## Beta-catenin-like protein 1 (Ctnnbl1), Mus musculus (entries 1 to 157 of 315)

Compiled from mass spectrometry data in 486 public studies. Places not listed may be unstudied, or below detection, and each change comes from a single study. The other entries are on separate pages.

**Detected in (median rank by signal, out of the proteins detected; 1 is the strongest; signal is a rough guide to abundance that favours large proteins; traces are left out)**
- thymus	#680 of 7800 (3 studies, 620 to 1400)
- pluripotent stem cells	#650 of 7000 (1 study)
- embryo head	#760 of 7400 (1 study)
- neocortex	#720 of 5100 (1 study)
- immortalized macrophages	#720 of 4900 (1 study)
- anterior presomitic mesoderm	#950 of 7500 (1 study)
- Th2 cells	#930 of 7200 (2 studies, 780 to 1100)
- somites	#950 of 7500 (1 study)
- activated B cells	#980 of 7800 (2 studies, 730 to 1200)
- cortical neurons (Mus musculus with West Nile virus)	#810 of 4800 (1 study)
- posterior presomitic mesoderm	#1000 of 7400 (1 study)
- activated splenocytes	#860 of 5000 (1 study)
- spleen B cells	#960 of 5900 (2 studies, 870 to 1000)
- blood progenitor cells	#1200 of 8300 (1 study)
- lymph node T cells	#1100 of 7000 (1 study)
- T cells	#1000 of 5100 (4 studies, 640 to 1200)
- Neuro-2a cells	#1200 of 6900 (3 studies, 1100 to 1700)
- bone marrow	#1200 of 6200 (3 studies, 930 to 1800)
- kidney medullary cells	#950 of 4200 (1 study)
- mIMCD-3 cells	#1000 of 5100 (2 studies, 900 to 1200)
- bone marrow pro/pre-B cells	#960 of 4200 (1 study)
- forebrain excitatory neurons	#1000 of 4700 (1 study)
- NSC-34 cells	#1200 of 6300 (1 study)
- gastruloids	#1100 of 5000 (1 study)
- BMA3.1A7 cells	#1200 of 5500 (1 study)
- spinal cord stem cell cultures	#1400 of 7700 (1 study)
- head	#1200 of 5800 (1 study)
- spinal cord macrophages	#1500 of 8400 (1 study)
- neural stem cells	#1000 of 4000 (3 studies, 920 to 1400)
- neural progenitor cells	#1100 of 4600 (2 studies, 1000 to 1200)
- CD4+ T cells	#1300 of 6100 (9 studies, middle half 760 to 1600)
- spermatocytes	#1400 of 7000 (1 study)
- bone marrow inflammatory monocytes	#1400 of 6700 (1 study)
- pancreatic epithelial cells	#1200 of 5400 (1 study)
- embryonic stem cells	#1200 of 4900 (26 studies, middle half 990 to 1500)
- forebrain	#1500 of 7600 (1 study)
- J774A.1 cells	#1300 of 5900 (1 study)
- embryo	#1300 of 5700 (1 study)
- hepatoma cells	#1600 of 8600 (1 study)
- B cells	#1400 of 6000 (3 studies, 990 to 1400)
- neural retina	#1400 of 6200 (2 studies, 1400 to 1500)
- IMG microglial cells	#1600 of 7700 (2 studies, 1600 to 1700)
- Ba/F3 cells	#1300 of 4900 (3 studies, 920 to 1700)
- CD8+ T cells	#1500 of 6500 (15 studies, middle half 1300 to 1700)
- embryonic cerebral cortex	#1500 of 6200 (2 studies, 1300 to 1600)
- C2C12 cells	#1500 of 6100 (2 studies, 1000 to 1900)
- skin fibroblasts	#1400 of 5400 (1 study)
- retinal progenitor cells	#1300 of 4700 (1 study)
- LLC cells	#1400 of 5500 (1 study)
- spermatogonia	#1500 of 5900 (2 studies, 1000 to 1900)
- Hoxb8-FL cells	#990 of 2600 (1 study)
- spleen T cells	#1100 of 3300 (1 study)
- preMegE bone marrow progenitors	#1300 of 4200 (1 study)
- fibroblasts	#1600 of 6400 (2 studies, 1500 to 1600)
- round spermatids	#1500 of 6100 (2 studies, 1300 to 1800)
- bone marrow monocytes	#1300 of 4100 (1 study)
- jejunum	#1600 of 6700 (2 studies, 1600 to 1700)
- cytotoxic T cells	#1600 of 6600 (5 studies, 1200 to 2000)
- N9 microglia	#1600 of 6300 (1 study)
- BV-2 cells	#1600 of 6200 (3 studies, 1400 to 2700)
- hematopoietic progenitor cells	#1600 of 6600 (1 study)
- naive CD8+ T cells	#1400 of 4700 (2 studies, 930 to 1900)
- B16 cells	#1500 of 5600 (1 study)
- fetal liver HSPCs	#1300 of 3800 (1 study)
- macrophages	#1500 of 5500 (2 studies, 990 to 2000)
- activated CD4+ T cells	#1400 of 4600 (2 studies, 1000 to 1800)
- bEnd.3 cells	#1500 of 5300 (2 studies, 1400 to 1600)
- B16-F10 cells	#1800 of 7400 (1 study)
- lung tumor	#1500 of 5000 (2 studies, 1000 to 2000)
- MutuDC cells	#1700 of 6400 (1 study)
- T-cell blasts	#1400 of 4100 (1 study)
- neuroblastoma tumor	#1900 of 8200 (2 studies, 1000 to 2900)
- cardiac outflow tract	#1700 of 6200 (1 study)
- preCFU-E bone marrow progenitors	#1400 of 4400 (1 study)
- CGR8 cells	#1700 of 6000 (1 study)
- blood myeloid cells	#1700 of 6000 (1 study)
- RAW264.7 cells	#1600 of 5100 (4 studies, 1500 to 1700)
- marginal zone B cells	#1600 of 4900 (1 study)
- small cell lung cancer cells	#1700 of 5700 (1 study)
- MH22a cells	#1800 of 6300 (1 study)
- splenic marginal zone B cells	#1600 of 4900 (1 study)
- Hoxb8 progenitor cells	#1600 of 4800 (1 study)
- spleen	#1800 of 6300 (12 studies, middle half 1500 to 2200)
- ML-1 cells	#1900 of 7000 (1 study)
- naive CD4+ T cells	#1300 of 3500 (4 studies, 930 to 2100)
- pancreas	#2000 of 7400 (2 studies, 460 to 3500)
- intestinal organoids	#1700 of 5300 (2 studies, 1500 to 1800)
- immortalized bone marrow-derived macrophages	#1600 of 5100 (3 studies, 940 to 1800)
- microglia	#1700 of 5600 (10 studies, middle half 1200 to 1800)
- Th17 cells	#1600 of 4600 (2 studies, 1500 to 1600)
- intestine	#2000 of 7800 (2 studies, 1800 to 2300)
- muscle stem cells	#1800 of 5900 (2 studies)
- stomach	#2100 of 7700 (3 studies, 2100 to 3900)
- AML cells	#1800 of 5600 (1 study)
- retina	#1600 of 4500 (12 studies, middle half 1400 to 1800)
- natural killer cells	#1600 of 4600 (2 studies, 1500 to 1700)
- hippocampal neurons	#2100 of 7300 (2 studies, 1600 to 2600)
- colon epithelium (Mus musculus with Citrobacter rodentium)	#1900 of 6300 (1 study)
- embryonic fibroblasts	#1900 of 5900 (22 studies, middle half 1500 to 2700)
- mini-oocytes	#1900 of 6000 (1 study)
- LM3 cells	#1900 of 5800 (1 study)
- NIH-3T3 cells	#1700 of 4600 (6 studies, 1300 to 2000)
- Hoxb8-derived macrophages	#1800 of 5100 (2 studies, 1500 to 2100)
- cortical neurons	#1900 of 5500 (7 studies, 1100 to 2100)
- large intestine	#2200 of 7300 (1 study)
- cortical thymic epithelial cells	#1400 of 2900 (1 study)
- inhibitory forebrain neurons	#1600 of 3800 (1 study)
- olfactory bulb	#1800 of 4800 (2 studies, 1600 to 1900)
- brain endothelial cells	#2100 of 6400 (2 studies, 1500 to 2600)
- primary myoblasts	#1800 of 5000 (2 studies, 1300 to 2300)
- bone marrow-derived dendritic cells	#1500 of 3200 (1 study)
- lung tumor-derived cells	#1200 of 2000 (1 study)
- Paneth cells (Mus musculus with Salmonella enterica)	#1800 of 4600 (1 study)
- lung fibroblasts	#2200 of 7100 (1 study)
- astrocytes	#2200 of 6800 (2 studies, 990 to 3400)
- γδT17 cells	#2100 of 6100 (1 study)
- CLU177 cells	#1700 of 4100 (1 study)
- Paneth cells	#1800 of 4600 (1 study)
- C2C12 myotubes	#1600 of 3800 (3 studies, 1200 to 2000)
- forearm bone	#2100 of 6400 (1 study)
- glomeruli	#2700 of 9700 (1 study)
- ovary	#2200 of 6900 (2 studies, 2200 to 2300)
- AML12 cells	#1700 of 4100 (3 studies, 1400 to 2100)
- MIN6 cells	#2000 of 5600 (2 studies, 1600 to 2500)
- kidney glomerulus	#2600 of 8800 (1 study)
- small intestine	#2100 of 6000 (2 studies, 610 to 3700)
- testis	#2100 of 5900 (7 studies, 1100 to 2400)
- colon	#2400 of 7500 (5 studies, 1800 to 3900)
- dentate gyrus granule cell layer	#1800 of 3700 (1 study)
- thoracic aorta	#2600 of 7900 (1 study)
- cultured hippocampal neurons	#1900 of 4400 (1 study)
- cortical GFP-negative cells	#1800 of 3900 (2 studies, 1700 to 2000)
- primary neurons	#2800 of 9200 (1 study)
- preosteoclasts	#2200 of 5600 (1 study)
- lung	#2400 of 6600 (11 studies, middle half 2200 to 3100)
- E0771 cells	#2300 of 6000 (1 study)
- glomerular endothelial cells	#1900 of 4000 (1 study)
- MEF cells	#2100 of 5100 (1 study)
- femur	#2400 of 6200 (1 study)
- bone marrow-derived macrophages	#2400 of 6200 (7 studies, 1200 to 2800)
- skeletal muscle	#2400 of 6500 (3 studies, 2200 to 3100)
- cardiac endothelial cells	#1400 of 2100 (1 study)
- activated T cells	#1500 of 2300 (1 study)
- lens	#1700 of 3100 (2 studies, 1600 to 1800)
- KP-1 cells	#1900 of 3600 (1 study)
- nucleus pulposus	#2000 of 4300 (1 study)
- pelvis	#2500 of 6100 (1 study)
- GT1-7 cells	#1900 of 3700 (1 study)
- dorsal root ganglion	#2800 of 7900 (3 studies, 1300 to 3000)
- pancreatic cancer cells	#2700 of 7100 (1 study)
- hepatocytes	#2600 of 6600 (3 studies, 1900 to 2700)
- liver endothelial cells	#2100 of 4100 (1 study)
- primary hepatocytes	#2300 of 4900 (2 studies, 1700 to 2900)
- cerebellum	#2500 of 6000 (7 studies, 1500 to 2800)
- glomerulus	#2500 of 6100 (3 studies, 2100 to 4100)
- KPK cells	#2000 of 3700 (1 study)
- podocytes	#2400 of 5500 (2 studies, 2100 to 2700)